## Phosphorylation changes in human HMEC-1 endothelial cells 30 minutes after cardiac progenitor cell vesicles versus PBS (1 to 137 of 275)

HMEC-1 microvascular endothelial cells were exposed for 30 minutes to vesicles from vehicle-treated human cardiac progenitor cells, or to PBS. The vesicles carry pappalysin-1 (PAPP-A), which releases IGF from its binding proteins and so can engage IGF receptor signalling, including the PI3K-AKT and MAPK pathways. At this short time point, changes reflect signalling and not new protein synthesis.

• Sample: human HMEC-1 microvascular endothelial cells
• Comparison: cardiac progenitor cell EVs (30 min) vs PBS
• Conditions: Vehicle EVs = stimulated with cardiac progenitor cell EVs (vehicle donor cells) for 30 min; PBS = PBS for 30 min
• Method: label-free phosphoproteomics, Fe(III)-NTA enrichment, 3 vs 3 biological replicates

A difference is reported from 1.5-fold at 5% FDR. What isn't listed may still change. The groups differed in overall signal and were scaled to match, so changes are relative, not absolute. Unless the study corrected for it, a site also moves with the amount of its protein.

Of 4471 phosphorylation sites tested, 177 were higher and 98 lower in “Vehicle EVs” than in “PBS”.

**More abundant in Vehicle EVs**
• PCBP1 S231 (Poly(rC)-binding protein 1) [Q15365] — 6.4×, 3/3 agree, q=0.04
• HTT S432 (Huntingtin) [P42858] — 5.1×, 2/2 agree, q=0.01
• NCBP1 T21 (Nuclear cap-binding protein subunit 1) [Q09161] — 4×, 3/3 agree, q=0.0007
• RANBP3 S211 (Ran-binding protein 3) [Q9H6Z4] — 3.8×, 2/2 agree, q=0.02
• MARCKS S163 (Myristoylated alanine-rich C-kinase substrate) [P29966] — 3.5×, 3/3 agree, q=0.03
• DAP S51 (Death-associated protein 1) [P51397] — 3.3×, 3/3 agree, q=0.007
• AKT1S1 T246 (Proline-rich AKT1 substrate 1) [Q96B36] — 3.2×, 3/3 agree, q=0.0005
• DKC1 S21 (H/ACA ribonucleoprotein complex subunit DKC1) [O60832] — 3×, 2/2 agree, q=0.02
• KIF23 S902 (Kinesin-like protein KIF23) [Q02241] — 3×, 3/3 agree, q=0.0007
• PLEC S4382 (Plectin) [Q15149] — 2.9×, 3/3 agree, q=0.0007
• SNIP1 S394 (Smad nuclear-interacting protein 1) [Q8TAD8] — 2.9×, 3/3 agree, q=0.004
• SPTAN1 S1031 (Spectrin alpha chain, non-erythrocytic 1) [Q13813] — 2.9×, 3/3 agree, q=0.005
• CTNNB1 S675 (Catenin beta-1) [P35222] — 2.8×, 3/3 agree, q=0.02
• NEK9 T333 (Serine/threonine-protein kinase Nek9) [Q8TD19] — 2.8×, 3/3 agree, q=0.01
• RBM12 S424 (RNA-binding protein 12) [Q9NTZ6] — 2.8×, 3/3 agree, q=0.003
• PRPSAP1 S215 (Phosphoribosyl pyrophosphate synthase-associated protein 1) [Q14558] — 2.7×, 3/3 agree, q=0.01
• PDCD5 S119 (Programmed cell death protein 5) [O14737] — 2.6×, 3/3 agree, q=0.002
• NUCKS1 S19 (Nuclear ubiquitous casein and cyclin-dependent kinase substrate 1) [Q9H1E3] — 2.6×, 3/3 agree, q=0.001
• STMN1 S25 (Stathmin) [P16949] — 2.5×, 3/3 agree, q=0.006
• NPM1 S4 (Nucleophosmin) [P06748] — 2.5×, 3/3 agree, q=0.04
• TRAF2 T7 (TNF receptor-associated factor 2) [Q12933] — 2.5×, 2/2 agree, q=0.03
• C2orf49 S193 (Ashwin) [Q9BVC5] — 2.4×, 2/2 agree, q=0.03
• ARHGAP21 S924 (Rho GTPase-activating protein 21) [Q5T5U3] — 2.4×, 3/3 agree, q=0.03
• SEC14L1 T234 (SEC14-like protein 1) [Q92503] — 2.4×, 2/2 agree, q=0.01
• TMSB4X T23 (Thymosin beta-4) [P62328] — 2.3×, 3/3 agree, q=0.005
• PUM1 S209 (Pumilio homolog 1) [Q14671] — 2.3×, 3/3 agree, q=0.0007
• RACGAP1 T342 (Rac GTPase-activating protein 1) [Q9H0H5] — 2.3×, 2/2 agree, q=0.03
• FLNC S2233 (Filamin-C) [Q14315] — 2.3×, 3/3 agree, q=0.003
• INCENP S263 (Inner centromere protein) [Q9NQS7] — 2.3×, 3/3 agree, q=0.003
• DNTTIP2 S184 (Deoxynucleotidyltransferase terminal-interacting protein 2) [Q5QJE6] — 2.2×, 3/3 agree, q=0.02
• NOP2 S67 (28S rRNA (cytosine(4447)-C(5))-methyltransferase) [P46087] — 2.2×, 2/2 agree, q=0.02
• STMN1 S63 (Stathmin) [P16949] — 2.2×, 3/3 agree, q=0.006
• LIMA1 S604 (LIM domain and actin-binding protein 1) [Q9UHB6] — 2.2×, 3/3 agree, q=0.0007
• LSM14A S192 (Protein LSM14 homolog A) [Q8ND56] — 2.2×, 3/3 agree, q=0.005
• AKT1S1 S183 (Proline-rich AKT1 substrate 1) [Q96B36] — 2.2×, 3/3 agree, q=0.001
• JCAD S1194 (Junctional cadherin 5-associated protein) [Q9P266] — 2.2×, 3/3 agree, q=0.005
• SCRIB S35 (Protein scribble homolog) [Q14160] — 2.2×, 3/3 agree, q=0.008
• INCENP S197 (Inner centromere protein) [Q9NQS7] — 2.2×, 2/2 agree, q=0.02
• REXO4 S15 (RNA exonuclease 4) [Q9GZR2] — 2.1×, 3/3 agree, q=0.03
• MYBBP1A S1163 (Myb-binding protein 1A) [Q9BQG0] — 2.1×, 3/3 agree, q=0.001
• DDB2 S26 (DNA damage-binding protein 2) [Q92466] — 2.1×, 3/3 agree, q=0.003
• TMSB4X S2 (Thymosin beta-4) [P62328] — 2.1×, 3/3 agree, q=0.02
• HNRNPC S260 (Heterogeneous nuclear ribonucleoproteins C1/C2) [P07910] — 2.1×, 3/3 agree, q=0.005
• NCBP1 S22 (Nuclear cap-binding protein subunit 1) [Q09161] — 2×, 3/3 agree, q=0.003
• NDRG1 T366 (Protein NDRG1) [Q92597] — 2×, 3/3 agree, q=0.001
• NOP2 S732 (28S rRNA (cytosine(4447)-C(5))-methyltransferase) [P46087] — 2×, 2/2 agree, q=0.003
• ZC3H11A T321 (Zinc finger CCCH domain-containing protein 11A) [O75152] — 2×, 3/3 agree, q=0.008
• ANLN S518 (Anillin) [Q9NQW6] — 2×, 3/3 agree, q=0.04
• PRP4K S93 (Serine/threonine-protein kinase PRP4 homolog) [Q13523] — 2×, 3/3 agree, q=0.02
• MARCKS S118 (Myristoylated alanine-rich C-kinase substrate) [P29966] — 2×, 3/3 agree, q=0.002
• SURF6 S138 (Surfeit locus protein 6) [O75683] — 2×, 3/3 agree, q=0.02
• PALLD S766 (Palladin) [Q8WX93] — 2×, 3/3 agree, q=0.02
• RIF1 S2348 (Telomere-associated protein RIF1) [Q5UIP0] — 2×, 2/2 agree, q=0.02
• IRS1 S270 (Insulin receptor substrate 1) [P35568] — 2×, 3/3 agree, q=0.02
• MATR3 S188 (Matrin-3) [P43243] — 2×, 3/3 agree, q=0.005
• LIMA1 S609 (LIM domain and actin-binding protein 1) [Q9UHB6] — 2×, 3/3 agree, q=0.005
• AKAP12 S483 (A-kinase anchor protein 12) [Q02952] — 2×, 3/3 agree, q=0.01
• CYBRD1 S284 (Plasma membrane ascorbate-dependent reductase CYBRD1) [Q53TN4] — 2×, 2/2 agree, q=0.01
• MPHOSPH6 S110 (M-phase phosphoprotein 6) [Q99547] — 2×, 2/2 agree, q=0.02
• MATR3 S598 (Matrin-3) [P43243] — 1.9×, 3/3 agree, q=0.02
• RPLP2 S16 (Large ribosomal subunit protein P2) [P05387] — 1.9×, 3/3 agree, q=0.04
• GSK3B S9 (Glycogen synthase kinase-3 beta) [P49841] — 1.9×, 3/3 agree, q=0.03
• RPS6 S235 (Small ribosomal subunit protein eS6) [P62753] — 1.9×, 3/3 agree, q=0.008
• ZC3H11A S132 (Zinc finger CCCH domain-containing protein 11A) [O75152] — 1.9×, 3/3 agree, q=0.02
• SF3B1 T223 and/or T227 (Splicing factor 3B subunit 1) [O75533] — 1.9×, 3/3 agree, q=0.02
• RBM12 S422 (RNA-binding protein 12) [Q9NTZ6] — 1.9×, 3/3 agree, q=0.009
• MDM2 S166 (E3 ubiquitin-protein ligase Mdm2) [Q00987] — 1.9×, 3/3 agree, q=0.02
• JPT2 S97 (Jupiter microtubule associated homolog 2) [Q9H910] — 1.9×, 3/3 agree, q=0.02
• EIF4B S406 (Eukaryotic translation initiation factor 4B) [P23588] — 1.9×, 2/2 agree, q=0.05

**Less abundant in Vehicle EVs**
• MAPK1IP1L S15 (MAPK-interacting and spindle-stabilizing protein-like) [Q8NDC0] — 5.1×, 3/3 agree, q=0.0007
• VIM S42 (Vimentin) [P08670] — 3.4×, 3/3 agree, q=0.0008
• PCBP1 S190 (Poly(rC)-binding protein 1) [Q15365] — 3.4×, 3/3 agree, q=0.004
• NCL S145 and/or S153 (Nucleolin) [P19338] — 2.9×, 3/3 agree, q=0.008
• OSTF1 S213 (Osteoclast-stimulating factor 1) [Q92882] — 2.8×, 3/3 agree, q=0.0007
• HACD3 S114 (Very-long-chain (3R)-3-hydroxyacyl-CoA dehydratase 3) [Q9P035] — 2.6×, 3/3 agree, q=0.005
• USP16 S551 (Ubiquitin carboxyl-terminal hydrolase 16) [Q9Y5T5] — 2.4×, 2/2 agree, q=0.03
• EIF2S2 S2 (Eukaryotic translation initiation factor 2 subunit 2) [P20042] — 2.3×, 3/3 agree, q=0.001
• MAPK1IP1L S2 (MAPK-interacting and spindle-stabilizing protein-like) [Q8NDC0] — 2.2×, 2/2 agree, q=0.009
• SLC4A1AP S412 (Kanadaptin) [Q9BWU0] — 2.2×, 3/3 agree, q=0.03
• ASF1B S198 (Histone chaperone ASF1B) [Q9NVP2] — 2.2×, 3/3 agree, q=0.04
• TLN1 S425 (Talin-1) [Q9Y490] — 2.1×, 3/3 agree, q=0.004
• ITPRID2 T87 (Protein ITPRID2) [P28290] — 2.1×, 2/2 agree, q=0.02
• OSBP S190 and/or S193 (Oxysterol-binding protein 1) [P22059] — 2.1×, 3/3 agree, q=0.006
• WDR47 S312 (WD repeat-containing protein 47) [O94967] — 2.1×, 3/3 agree, q=0.009
• PI4KB S277 (Phosphatidylinositol 4-kinase beta) [Q9UBF8] — 2×, 3/3 agree, q=0.009
• TOP2A S1525 (DNA topoisomerase 2-alpha) [P11388] — 2×, 3/3 agree, q=0.01
• MINK1 S674 (Misshapen-like kinase 1) [Q8N4C8] — 2×, 3/3 agree, q=0.02
• RAPH1 S5 and/or S17 (Ras-associated and pleckstrin homology domains-containing protein 1) [Q70E73] — 2×, 3/3 agree, q=0.005
• MAP3K2 S239 (Mitogen-activated protein kinase kinase kinase 2) [Q9Y2U5] — 2×, 3/3 agree, q=0.01
• DPYSL3 T509 (Dihydropyrimidinase-related protein 3) [Q14195] — 2×, 2/2 agree, q=0.03
• RBBP6 S1328 (E3 ubiquitin-protein ligase RBBP6) [Q7Z6E9] — 2×, 3/3 agree, q=0.04
• DNAJC2 S47 (DnaJ homolog subfamily C member 2) [Q99543] — 2×, 3/3 agree, q=0.04
• SRRM1 S781 (Serine/arginine repetitive matrix protein 1) [Q8IYB3] — 1.9×, 3/3 agree, q=0.002
• LIMA1 S617 (LIM domain and actin-binding protein 1) [Q9UHB6] — 1.9×, 3/3 agree, q=0.04
• MPRIP S977 (Myosin phosphatase Rho-interacting protein) [Q6WCQ1] — 1.9×, 3/3 agree, q=0.003
• EEF1B2 S106 (Elongation factor 1-beta) [P24534] — 1.8×, 3/3 agree, q=0.003
• OXSR1 S339 (Serine/threonine-protein kinase OSR1) [O95747] — 1.8×, 3/3 agree, q=0.05
• MYH9 S1943 (Myosin-9) [P35579] — 1.8×, 3/3 agree, q=0.004
• MICALL1 T467 (MICAL-like protein 1) [Q8N3F8] — 1.8×, 3/3 agree, q=0.02
• GINS2 S182 (DNA replication complex GINS protein PSF2) [Q9Y248] — 1.8×, 3/3 agree, q=0.04
• SRSF9 S216 (Serine/arginine-rich splicing factor 9) [Q13242] — 1.8×, 3/3 agree, q=0.04
• NRDC S86 (Nardilysin) [O43847] — 1.8×, 2/2 agree, q=0.03
• EIF4G1 S1596 (Eukaryotic translation initiation factor 4 gamma 1) [Q04637] — 1.8×, 3/3 agree, q=0.02
• RIC8A S436 and/or T441 (Chaperone Ric-8A) [Q9NPQ8] — 1.8×, 3/3 agree, q=0.02
• FAM53C S122 (Protein FAM53C) [Q9NYF3] — 1.8×, 3/3 agree, q=0.03
• RSF1 S1282 (Remodeling and spacing factor 1) [Q96T23] — 1.7×, 3/3 agree, q=0.01
• SMG9 S32 (Nonsense-mediated mRNA decay factor SMG9) [Q9H0W8] — 1.7×, 3/3 agree, q=0.03
• CNN3 S323 (Calponin-3) [Q15417] — 1.7×, 3/3 agree, q=0.03
• VIM S430 (Vimentin) [P08670] — 1.7×, 3/3 agree, q=0.02
• PCYT1A S343 and/or S347 (Choline-phosphate cytidylyltransferase A) [P49585] — 1.7×, 3/3 agree, q=0.02
• DLGAP4 T915 (Disks large-associated protein 4) [Q9Y2H0] — 1.7×, 3/3 agree, q=0.009
• PATL1 S179 (Protein PAT1 homolog 1) [Q86TB9] — 1.7×, 3/3 agree, q=0.02
• PHACTR2 S560 (Phosphatase and actin regulator 2) [O75167] — 1.7×, 2/2 agree, q=0.04
• SH3RF3 S797 (E3 ubiquitin-protein ligase SH3RF3) [Q8TEJ3] — 1.7×, 2/2 agree, q=0.05
• MYH9 S1714 (Myosin-9) [P35579] — 1.7×, 3/3 agree, q=0.006
• SFSWAP S283 (Splicing factor, suppressor of white-apricot homolog) [Q12872] — 1.7×, 3/3 agree, q=0.009
• GTPBP1 S44 and/or S47 (GTP-binding protein 1) [O00178] — 1.7×, 3/3 agree, q=0.02
• R3HDM2 S349 (R3H domain-containing protein 2) [Q9Y2K5] — 1.7×, 2/2 agree, q=0.03
• KPNA6 S6 (Importin subunit alpha-7) [O60684] — 1.7×, 3/3 agree, q=0.05
• ACACA S80 (Acetyl-CoA carboxylase 1) [Q13085] — 1.7×, 3/3 agree, q=0.03
• SSRP1 S444 (FACT complex subunit SSRP1) [Q08945] — 1.7×, 3/3 agree, q=0.005
• IWS1 S398 and/or S400 (Protein IWS1 homolog) [Q96ST2] — 1.6×, 3/3 agree, q=0.04
• EEF2 T57 (Elongation factor 2) [P13639] — 1.6×, 3/3 agree, q=0.004
• EPS15 S796 (Epidermal growth factor receptor substrate 15) [P42566] — 1.6×, 2/2 agree, q=0.03
• CTNND1 T916 (Catenin delta-1) [O60716] — 1.6×, 3/3 agree, q=0.02
• MAP1B S831 and/or S832 (Microtubule-associated protein 1B) [P46821] — 1.6×, 3/3 agree, q=0.02
• TRIM28 S473 (Transcription intermediary factor 1-beta) [Q13263] — 1.6×, 3/3 agree, q=0.02
• MAP4 S941 (Microtubule-associated protein 4) [P27816] — 1.6×, 3/3 agree, q=0.02
• FARP2 S439 (FERM, ARHGEF and pleckstrin domain-containing protein 2) [O94887] — 1.6×, 3/3 agree, q=0.05
• SMAP2 S219 (Stromal membrane-associated protein 2) [Q8WU79] — 1.6×, 2/2 agree, q=0.04
• DNAJC17 S112 (DnaJ homolog subfamily C member 17) [Q9NVM6] — 1.6×, 3/3 agree, q=0.05
• LARP7 S258 (La-related protein 7) [Q4G0J3] — 1.6×, 3/3 agree, q=0.03
• DBF4 S359 (Protein DBF4 homolog A) [Q9UBU7] — 1.6×, 3/3 agree, q=0.03
• WDR44 S262 (WD repeat-containing protein 44) [Q5JSH3] — 1.6×, 3/3 agree, q=0.01
• PDLIM1 S90 (PDZ and LIM domain protein 1) [O00151] — 1.6×, 3/3 agree, q=0.03
• ATXN2L S594 (Ataxin-2-like protein) [Q8WWM7] — 1.6×, 3/3 agree, q=0.02
• KANK2 S375 (KN motif and ankyrin repeat domain-containing protein 2) [Q63ZY3] — 1.6×, 3/3 agree, q=0.02

PRAS40 (AKT1S1) T246, a direct AKT target, rises about threefold, as does beta-catenin S675. Several proteins of mitosis and cytokinesis also gain phosphorylation: KIF23, RACGAP1, INCENP and anillin.